## Zika virus infection versus mock in Huh7.5 human hepatoma cells carrying an empty lentiviral vector [1-201 of 605]

Huh7.5 human hepatoma cells transduced with an empty lentiviral vector were infected with the Zika virus strain H/PF/2013 at high multiplicity or mock-infected, and whole-cell lysates were taken two days later. Zika virus is a mosquito-borne flavivirus whose positive-strand RNA genome is translated and replicated on membranes derived from the endoplasmic reticulum.

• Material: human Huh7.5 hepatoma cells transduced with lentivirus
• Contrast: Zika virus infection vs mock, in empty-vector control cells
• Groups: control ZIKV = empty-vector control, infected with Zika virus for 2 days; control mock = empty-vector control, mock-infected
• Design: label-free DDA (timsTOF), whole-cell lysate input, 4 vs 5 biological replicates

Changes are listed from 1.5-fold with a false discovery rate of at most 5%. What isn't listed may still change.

Of 4700 proteins compared, 188 were higher and 417 lower in “control ZIKV” than in “control mock”.

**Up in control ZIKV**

| symbol | accession | protein | fold change | same direction in |
| --- | --- | --- | --- | --- |
| SSRP1 | Q08945 | FACT complex subunit SSRP1 | 7.4-fold | 4/4 |
| RPL34 | P49207 | Large ribosomal subunit protein eL34 | 4.9-fold | 4/4 |
| TGM2 | P21980 | Protein-glutamine gamma-glutamyltransferase 2 | 4.3-fold | 4/4 |
| RRAS | P10301 | Ras-related protein R-Ras | 4.3-fold | 4/4 |
| H2AC18/H2AC20 | Q6FI13 | Histone H2A type 2-A | 4.2-fold | 3/3 |
| RPL31 | P62899 | Large ribosomal subunit protein eL31 | 3.9-fold | 4/4 |
| LMCD1 | Q9NZU5 | LIM and cysteine-rich domains protein 1 | 3.9-fold | 4/4 |
| CISD2 | Q8N5K1 | CDGSH iron-sulfur domain-containing protein 2 | 3.5-fold | 4/4 |
| EPPK1 | P58107 | Epiplakin | 3.4-fold | 4/4 |
| ICAM1 | P05362 | Intercellular adhesion molecule 1 | 3.3-fold | 4/4 |
| SUPT16H | Q9Y5B9 | FACT complex subunit SPT16 | 3.2-fold | 4/4 |
| ANXA2/ANXA2P2 | P07355 | Annexin A2 | 3-fold | 4/4 |
| H4C1 | P62805 | Histone H4 | 2.9-fold | 4/4 |
| PTMA | P06454 | Prothymosin alpha | 2.9-fold | 4/4 |
| ACOX3 | O15254 | Peroxisomal acyl-coenzyme A oxidase 3 | 2.8-fold | 4/4 |
| SEC61B | P60468 | Protein transport protein Sec61 subunit beta | 2.8-fold | 4/4 |
| PFN1 | P07737 | Profilin-1 | 2.7-fold | 4/4 |
| TP53I3 | Q53FA7 | Quinone oxidoreductase PIG3 | 2.7-fold | 4/4 |
| SUB1 | P53999 | Activated RNA polymerase II transcriptional coactivator p15 | 2.7-fold | 4/4 |
| RPS25 | P62851 | Small ribosomal subunit protein eS25 | 2.7-fold | 4/4 |
| SRSF2 | Q01130 | Serine/arginine-rich splicing factor 2 | 2.7-fold | 4/4 |
| SRP19 | P09132 | Signal recognition particle 19 kDa protein | 2.7-fold | 2/2 |
| GNG12 | Q9UBI6 | Guanine nucleotide-binding protein G(I)/G(S)/G(O) subunit gamma-12 | 2.7-fold | 3/3 |
| SNX12 | Q9UMY4 | Sorting nexin-12 | 2.7-fold | 2/2 |
| GPX4 | P36969 | Phospholipid hydroperoxide glutathione peroxidase GPX4 | 2.7-fold | 4/4 |
| APOL2 | Q9BQE5 | Apolipoprotein L2 | 2.6-fold | 4/4 |
| CLTA | P09496 | Clathrin light chain A | 2.6-fold | 4/4 |
| CALM3/CALM2/CALM1 | P0DP25 | Calmodulin-3 | 2.6-fold | 4/4 |
| SEC61G | P60059 | Protein transport protein Sec61 subunit gamma | 2.6-fold | 4/4 |
| H2AX/H2AC1/H2AC21 | P16104 | Histone H2AX | 2.6-fold | 4/4 |
| ARPC1A | Q92747 | Actin-related protein 2/3 complex subunit 1A | 2.6-fold | 2/2 |
| SEPHS2 | Q99611 | Selenide, water dikinase 2 | 2.5-fold | 4/4 |
| RAB27A | P51159 | Ras-related protein Rab-27A | 2.5-fold | 3/3 |
| FABP1 | P07148 | Fatty acid-binding protein, liver | 2.5-fold | 4/4 |
| SOD2 | P04179 | Superoxide dismutase [Mn], mitochondrial | 2.5-fold | 4/4 |
| LMNA | P02545 | Prelamin-A/C | 2.5-fold | 4/4 |
| UBE2N | P61088 | Ubiquitin-conjugating enzyme E2 N | 2.4-fold | 4/4 |
| WDR1 | O75083 | WD repeat-containing protein 1 | 2.4-fold | 4/4 |
| WARS1 | P23381 | Tryptophan--tRNA ligase, cytoplasmic | 2.4-fold | 4/4 |
| MYADM | Q96S97 | Myeloid-associated differentiation marker | 2.4-fold | 4/4 |
| PEF1 | Q9UBV8 | Peflin | 2.4-fold | 4/4 |
| TAX1BP3 | O14907 | Tax1-binding protein 3 | 2.4-fold | 3/3 |
| RPS6 | P62753 | Small ribosomal subunit protein eS6 | 2.4-fold | 4/4 |
| GSS | P48637 | Glutathione synthetase | 2.4-fold | 4/4 |
| CCDC6 | Q16204 | Coiled-coil domain-containing protein 6 | 2.3-fold | 4/4 |
| UTP15 | Q8TED0 | U3 small nucleolar RNA-associated protein 15 homolog | 2.3-fold | 4/4 |
| SELENBP1 | Q13228 | Methanethiol oxidase | 2.3-fold | 4/4 |
| SLC30A10 | Q6XR72 | Calcium/manganese antiporter SLC30A10 | 2.3-fold | 3/3 |
| CUTA | O60888 | Protein CutA | 2.2-fold | 4/4 |
| HK2 | P52789 | Hexokinase-2 | 2.2-fold | 4/4 |
| PFDN2 | Q9UHV9 | Prefoldin subunit 2 | 2.2-fold | 4/4 |
| PRKCA | P17252 | Protein kinase C alpha type | 2.2-fold | 4/4 |
| BOP1 | Q14137 | Ribosome biogenesis protein BOP1 | 2.2-fold | 4/4 |
| FARSB | Q9NSD9 | Phenylalanine--tRNA ligase beta subunit | 2.2-fold | 4/4 |
| LPCAT3 | Q6P1A2 | Lysophospholipid acyltransferase 5 | 2.2-fold | 4/4 |
| PSMB6 | P28072 | Proteasome subunit beta type-6 | 2.2-fold | 4/4 |
| RPL14 | P50914 | Large ribosomal subunit protein eL14 | 2.2-fold | 4/4 |
| PSMB1 | P20618 | Proteasome subunit beta type-1 | 2.2-fold | 4/4 |
| PLAA | Q9Y263 | Phospholipase A-2-activating protein | 2.1-fold | 4/4 |
| SCGN | O76038 | Secretagogin | 2.1-fold | 4/4 |
| METAP2 | P50579 | Methionine aminopeptidase 2 | 2.1-fold | 4/4 |
| SAP30BP | Q9UHR5 | SAP30-binding protein | 2.1-fold | 4/4 |
| IRGQ | Q8WZA9 | Immunity-related GTPase family Q protein | 2.1-fold | 4/4 |
| DCUN1D1 | Q96GG9 | DCN1-like protein 1 | 2.1-fold | 4/4 |
| UTP4 | Q969X6 | U3 small nucleolar RNA-associated protein 4 homolog | 2.1-fold | 4/4 |
| BDH2 | Q9BUT1 | Dehydrogenase/reductase SDR family member 6 | 2.1-fold | 4/4 |
| ACTN1 | P12814 | Alpha-actinin-1 | 2.1-fold | 4/4 |

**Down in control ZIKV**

| gene | protein id | name | fold change | same direction in |
| --- | --- | --- | --- | --- |
| AMFR | Q9UKV5 | E3 ubiquitin-protein ligase AMFR | 54-fold | 2/2 |
| FN1 | P02751 | Fibronectin | 33-fold | 4/4 |
| NUCB1 | Q02818 | Nucleobindin-1 | 29-fold | 4/4 |
| ITM2B | Q9Y287 | Integral membrane protein 2B | 18-fold | 2/2 |
| HELLS | Q9NRZ9 | Lymphoid-specific helicase | 18-fold | 4/4 |
| COL2A1 | P02458 | Collagen alpha-1(II) chain | 15-fold | 4/4 |
| MKI67 | P46013 | Proliferation marker protein Ki-67 | 14-fold | 4/4 |
| PAH | P00439 | Phenylalanine-4-hydroxylase | 12-fold | 4/4 |
| SPAG5 | Q96R06 | Sperm-associated antigen 5 | 12-fold | 4/4 |
| ATP6AP2 | O75787 | Renin receptor | 12-fold | 2/2 |
| ETNK1 | Q9HBU6 | Ethanolamine kinase 1 | 11-fold | 2/2 |
| FADS1 | O60427 | Acyl-CoA (8-3)-desaturase | 11-fold | 4/4 |
| GOLM1 | Q8NBJ4 | Golgi membrane protein 1 | 11-fold | 4/4 |
| KMT2D | O14686 | Histone-lysine N-methyltransferase 2D | 10-fold | 2/2 |
| COL18A1 | P39060 | Collagen alpha-1(XVIII) chain | 10-fold | 4/4 |
| FGFR4 | P22455 | Fibroblast growth factor receptor 4 | 10-fold | 4/4 |
| TTC17 | Q96AE7 | Tetratricopeptide repeat protein 17 | 10-fold | 2/2 |
| TPX2 | Q9ULW0 | Targeting protein for Xklp2 | 9.8-fold | 4/4 |
| PROS1 | P07225 | Vitamin K-dependent protein S | 9.7-fold | 4/4 |
| LRP2 | P98164 | Low-density lipoprotein receptor-related protein 2 | 9.7-fold | 4/4 |
| TYMS | P04818 | Thymidylate synthase | 9.6-fold | 4/4 |
| MGA | Q8IWI9 | MAX gene-associated protein | 9.5-fold | 2/2 |
| C3 | P01024 | Complement C3 | 9.3-fold | 4/4 |
| FADS2 | O95864 | Acyl-CoA 6-desaturase | 8.7-fold | 4/4 |
| AGT | P01019 | Angiotensinogen | 8.5-fold | 4/4 |
| CDK4 | P11802 | Cyclin-dependent kinase 4 | 7.6-fold | 2/2 |
| IRF2BP2 | Q7Z5L9 | Interferon regulatory factor 2-binding protein 2 | 7.6-fold | 4/4 |
| SGF29 | Q96ES7 | SAGA-associated factor 29 | 7.4-fold | 2/2 |
| MET | P08581 | Hepatocyte growth factor receptor | 7.3-fold | 4/4 |
| KCTD3 | Q9Y597 | BTB/POZ domain-containing protein KCTD3 | 7-fold | 2/2 |
| GPC3 | P51654 | Glypican-3 | 6.9-fold | 4/4 |
| PLK1 | P53350 | Serine/threonine-protein kinase PLK1 | 6.8-fold | 2/2 |
| USP22 | Q9UPT9 | Ubiquitin carboxyl-terminal hydrolase 22 | 6.6-fold | 2/2 |
| RXRA | P19793 | Retinoic acid receptor RXR-alpha | 6.5-fold | 4/4 |
| UTP14A | Q9BVJ6 | U3 small nucleolar RNA-associated protein 14 homolog A | 6.3-fold | 4/4 |
| LMF2 | Q9BU23 | Lipase maturation factor 2 | 5.6-fold | 4/4 |
| ATF7IP | Q6VMQ6 | Activating transcription factor 7-interacting protein 1 | 5.6-fold | 3/3 |
| CDC45 | O75419 | Cell division control protein 45 homolog | 5.5-fold | 2/2 |
| POMK | Q9H5K3 | Protein O-mannose kinase | 5.4-fold | 3/3 |
| IQGAP3 | Q86VI3 | Ras GTPase-activating-like protein IQGAP3 | 5.3-fold | 2/2 |
| SDE2 | Q6IQ49 | Splicing regulator SDE2 | 5.2-fold | 2/2 |
| CHKA | P35790 | Choline kinase alpha | 5.1-fold | 4/4 |
| MAN1A1 | P33908 | Mannosyl-oligosaccharide 1,2-alpha-mannosidase IA | 5.1-fold | 4/4 |
| NOSIP | Q9Y314 | Nitric oxide synthase-interacting protein | 5-fold | 4/4 |
| FYCO1 | Q9BQS8 | FYVE and coiled-coil domain-containing protein 1 | 4.9-fold | 3/3 |
| STARD7 | Q9NQZ5 | StAR-related lipid transfer protein 7, mitochondrial | 4.9-fold | 4/4 |
| BCLAF1 | Q9NYF8 | Bcl-2-associated transcription factor 1 | 4.8-fold | 4/4 |
| LAMA5 | O15230 | Laminin subunit alpha-5 | 4.7-fold | 2/2 |
| MGAT4A | Q9UM21 | Alpha-1,3-mannosyl-glycoprotein 4-beta-N-acetylglucosaminyltransferase A | 4.6-fold | 3/3 |
| KIF23 | Q02241 | Kinesin-like protein KIF23 | 4.6-fold | 4/4 |
| ZC3H14 | Q6PJT7 | Zinc finger CCCH domain-containing protein 14 | 4.5-fold | 4/4 |
| GOLGA1 | Q92805 | Golgin subfamily A member 1 | 4.5-fold | 4/4 |
| TRABD | Q9H4I3 | TraB domain-containing protein | 4.5-fold | 4/4 |
| MORF4L1 | Q9UBU8 | Mortality factor 4-like protein 1 | 4.5-fold | 4/4 |
| PEG10 | Q86TG7 | Retrotransposon-derived protein PEG10 | 4.5-fold | 4/4 |
| MYO1A | Q9UBC5 | Unconventional myosin-Ia | 4.4-fold | 2/2 |
| SLC1A3 | P43003 | Excitatory amino acid transporter 1 | 4.4-fold | 4/4 |
| PRC1 | O43663 | Protein regulator of cytokinesis 1 | 4.3-fold | 3/3 |
| COL5A2 | P05997 | Collagen alpha-2(V) chain | 4.3-fold | 3/3 |
| THRAP3 | Q9Y2W1 | Thyroid hormone receptor-associated protein 3 | 4.3-fold | 4/4 |
| ZNHIT6 | Q9NWK9 | Box C/D snoRNA protein 1 | 4.2-fold | 4/4 |
| HLA-A | P04439 | HLA class I histocompatibility antigen, A alpha chain | 4.2-fold | 3/3 |
| ZMYM2 | Q9UBW7 | Zinc finger MYM-type protein 2 | 4.1-fold | 4/4 |
| SBNO1 | A3KN83 | Protein strawberry notch homolog 1 | 4.1-fold | 2/2 |
| MLH1 | P40692 | DNA mismatch repair protein Mlh1 | 4.1-fold | 4/4 |
| HAX1 | O00165 | HCLS1-associated protein X-1 | 4-fold | 2/2 |
| CTNNAL1 | Q9UBT7 | Alpha-catulin | 4-fold | 3/3 |

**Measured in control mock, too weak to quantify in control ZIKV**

| gene name | accession | protein name | replicates detected |
| --- | --- | --- | --- |
| COX17 | Q14061 | Cytochrome c oxidase copper chaperone | 5/5 |
| CHEK1 | O14757 | Serine/threonine-protein kinase Chk1 | 4/5 |
| ROMO1 | P60602 | Reactive oxygen species modulator 1 | 4/5 |
| MGRN1 | O60291 | E3 ubiquitin-protein ligase MGRN1 | 4/5 |
| ANKRD17 | O75179 | Ankyrin repeat domain-containing protein 17 | 4/5 |
| TRPC4AP | Q8TEL6 | Short transient receptor potential channel 4-associated protein | 5/5 |
| AURKB | Q96GD4 | Aurora kinase B | 5/5 |
| RAP2A | P10114 | Ras-related protein Rap-2a | 5/5 |
| CKS1B | P61024 | Cyclin-dependent kinases regulatory subunit 1 | 5/5 |
| SLC35D2 | Q76EJ3 | Nucleotide sugar transporter SLC35D2 | 5/5 |
| CYBA | P13498 | Cytochrome b-245 light chain | 5/5 |
| CENPF | P49454 | Centromere protein F | 5/5 |
| NT5C3B | Q969T7 | 7-methylguanosine phosphate-specific 5'-nucleotidase | 5/5 |
| UBE2C | O00762 | Ubiquitin-conjugating enzyme E2 C | 5/5 |
| GRAMD4 | Q6IC98 | GRAM domain-containing protein 4 | 5/5 |
| ASPM | Q8IZT6 | Abnormal spindle-like microcephaly-associated protein | 4/5 |
| OSBPL1A | Q9BXW6 | Oxysterol-binding protein-related protein 1 | 4/5 |
| GNPTAB | Q3T906 | N-acetylglucosamine-1-phosphotransferase subunits alpha/beta | 5/5 |
| MYEF2 | Q9P2K5 | Myelin expression factor 2 | 5/5 |
| PCSK9 | Q8NBP7 | Proprotein convertase subtilisin/kexin type 9 | 5/5 |
| SCD | O00767 | Stearoyl-CoA desaturase | 5/5 |
| MFGE8 | Q08431 | Lactadherin | 4/5 |
| LOX | P28300 | Protein-lysine 6-oxidase | 5/5 |
| RAB6D | Q53S08 | Ras-related protein Rab-6D | 4/5 |
| SERPINF1 | P36955 | Pigment epithelium-derived factor | 5/5 |
| SDC1 | P18827 | Syndecan-1 | 5/5 |
| ESS2 | Q96DF8 | Splicing factor ESS-2 homolog | 5/5 |
| APP | P05067 | Amyloid-beta precursor protein | 5/5 |
| MID1IP1 | Q9NPA3 | Mid1-interacting protein 1 | 4/5 |
| TANK | Q92844 | TRAF family member-associated NF-kappa-B activator | 5/5 |
| ZKSCAN1 | P17029 | Zinc finger protein with KRAB and SCAN domains 1 | 4/5 |
| MRFAP1 | Q9Y605 | MORF4 family-associated protein 1 | 5/5 |
| CDK6 | Q00534 | Cyclin-dependent kinase 6 | 5/5 |
| CD302 | Q8IX05 | CD302 antigen | 5/5 |
| TSC2 | P49815 | Tuberin | 5/5 |
| CDC20 | Q12834 | Cell division cycle protein 20 homolog | 5/5 |
| UBAC2 | Q8NBM4 | Ubiquitin-associated domain-containing protein 2 | 5/5 |
| SETX | Q7Z333 | Probable helicase senataxin | 5/5 |
| COMMD7 | Q86VX2 | COMM domain-containing protein 7 | 5/5 |
| ZNF516 | Q92618 | Zinc finger protein 516 | 5/5 |
| MRPL20 | Q9BYC9 | Large ribosomal subunit protein bL20m | 4/5 |
| CNTNAP1 | P78357 | Contactin-associated protein 1 | 5/5 |
| B2M | P61769 | Beta-2-microglobulin | 5/5 |
| C6orf120 | Q7Z4R8 | UPF0669 protein C6orf120 | 5/5 |
| SMIM12 | Q96EX1 | Small integral membrane protein 12 | 5/5 |
| RHOF | Q9HBH0 | Rho-related GTP-binding protein RhoF | 5/5 |
| NOL4L | Q96MY1 | Nucleolar protein 4-like | 5/5 |
| KLB | Q86Z14 | Beta-klotho | 5/5 |
| MORF4L2 | Q15014 | Mortality factor 4-like protein 2 | 5/5 |
| GLRX2 | Q9NS18 | Glutaredoxin-2, mitochondrial | 5/5 |
| UTP6 | Q9NYH9 | U3 small nucleolar RNA-associated protein 6 homolog | 5/5 |
| RALGAPA1 | Q6GYQ0 | Ral GTPase-activating protein subunit alpha-1 | 5/5 |
| NKTR | P30414 | NK-tumor recognition protein | 5/5 |
| TMEM259 | Q4ZIN3 | Membralin | 5/5 |
| ACD | Q96AP0 | Adrenocortical dysplasia protein homolog | 4/5 |
| CLN3 | Q13286 | Battenin | 5/5 |
| RAD18 | Q9NS91 | E3 ubiquitin-protein ligase RAD18 | 5/5 |
| UGT1A1 | P22309 | UDP-glucuronosyltransferase 1A1 | 4/5 |
| MYCBP2 | O75592 | E3 ubiquitin-protein ligase MYCBP2 | 5/5 |
| PCDHB3 | Q9Y5E6 | Protocadherin beta-3 | 5/5 |
| SUN2 | Q9UH99 | SUN domain-containing protein 2 | 5/5 |
| CHD7 | Q9P2D1 | Chromodomain-helicase-DNA-binding protein 7 | 4/5 |
| EPC2 | Q52LR7 | Enhancer of polycomb homolog 2 | 5/5 |
| SINHCAF | Q9NP50 | SIN3-HDAC complex-associated factor | 4/5 |
| ORM1 | P02763 | Alpha-1-acid glycoprotein 1 | 5/5 |
| HMGCR | P04035 | 3-hydroxy-3-methylglutaryl-coenzyme A reductase | 5/5 |
| DCTN6 | O00399 | Dynactin subunit 6 | 5/5 |

Proteins of cell division are much lower in infected cells, among them MKI67, TPX2, TYMS and CDK4, with AURKB and CHEK1 not detected, pointing to reduced proliferation. Several secreted or ER-processed proteins, such as fibronectin, complement C3, angiotensinogen and protein S, also fall sharply, as does the ER-associated degradation ligase AMFR. On the rising side, both subunits of the FACT histone chaperone (SSRP1 and SUPT16H) increase.